MRPL51 Large ribosomal subunit protein mL43 in Saccharomyces cerevisiae [Q06090]

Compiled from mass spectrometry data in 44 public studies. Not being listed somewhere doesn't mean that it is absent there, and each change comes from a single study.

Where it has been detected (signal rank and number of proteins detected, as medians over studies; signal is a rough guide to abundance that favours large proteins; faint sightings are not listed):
- cultured cells: no. 2000 of 3800 (35 studies, middle half 1600 to 2300)

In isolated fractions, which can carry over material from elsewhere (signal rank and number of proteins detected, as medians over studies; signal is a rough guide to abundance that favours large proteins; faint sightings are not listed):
- cultured cells, mitochondria: no. 380 of 2700 (4 studies, 340 to 540)
- cultured cells, nucleus: no. 700 of 3300 (1 study)

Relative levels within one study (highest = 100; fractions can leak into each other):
- fractions of cultured cells: 3,000 g pellet 100, 1,000 g pellet 80, 6,000 g pellet 27

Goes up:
- Zeocin vs untreated, in wild-type cells, in chromatin fraction of alpha-factor G1-arrested Saccharomyces cerevisiae cells: 1.5× (n=3)
- Hsf1 depletion with Msn2/Msn4 deletion vs control strain, at 42 °C for 30 min, in Saccharomyces cerevisiae anchor-away strain cells: 1.6× (n=3)
- oleate vs glucose as carbon source, in whole cells of Saccharomyces cerevisiae strain BY4741: 2.1× (n=4)

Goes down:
- nitrogen limitation (C/N 50) vs carbon limitation, in Saccharomyces cerevisiae chemostat cultures at dilution rate 0.2 per hour: 1.6× (n=2)
- ups1Δ vs wild type, in Saccharomyces cerevisiae cells grown in synthetic complete glucose medium: 1.7× (n=4)
- 42 °C for 60 min vs 25 °C, Hsf1-depleted Msn2/4-deleted cells, in Saccharomyces cerevisiae cells: 2.1× (n=3)
- 2 h recovery vs YPE growth, wild type, in Saccharomyces cerevisiae cells: 1.6× (n=3)
- 10 h vs 0 h in sporulation medium, in diploid SK1 budding yeast cells: 1.9× (n=3)

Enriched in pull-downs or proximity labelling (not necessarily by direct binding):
- HA-PUB1 WT pull-down vs background control pull-down, in anti-HA pull-downs from Saccharomyces cerevisiae cell lysates: 150× (n=5)
- HA-PUB1 mutant N pull-down vs background control pull-down, in anti-HA pull-downs from Saccharomyces cerevisiae cell lysates: 16× (n=5)
- wild-type uS5-FTP pull-down vs FTP alone, in FTP affinity purifications from Saccharomyces cerevisiae cells: quantified only in uS5 wild type (n=4)
- Pwp2-GFP pull-down vs GFP alone, both with b2-DHFR clogger induced, in GFP-Trap pull-downs from baker's yeast cells: quantified only in Pwp2 clogger (n=4)
- Utp18-GFP pull-down vs GFP alone, both with b2-DHFR clogger induced, in GFP-Trap pull-downs from baker's yeast cells: quantified only in Utp18 clogger (n=4)
- FLAG-tagged Jlp2 pull-down vs HA-tagged Jlp2 control, in anti-FLAG pull-downs from Saccharomyces cerevisiae cells: 24× (n=4)